**mutS (DNA mismatch repair protein MutS) in Bacteroides thetaiotaomicron**

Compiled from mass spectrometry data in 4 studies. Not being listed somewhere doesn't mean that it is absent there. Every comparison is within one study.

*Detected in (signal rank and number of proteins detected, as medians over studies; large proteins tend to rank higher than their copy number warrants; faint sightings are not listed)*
* cultured cells (Bacteroides thetaiotaomicron with Agathobacter rectalis): rank 940 of 2000 (1 study)
* cultured cells: rank 1100 of 2000 (3 studies, 770 to 1400)

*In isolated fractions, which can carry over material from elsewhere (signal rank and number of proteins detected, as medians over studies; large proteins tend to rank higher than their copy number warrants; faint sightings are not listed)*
* cultured cells, membranes: rank 940 of 3200 (1 study)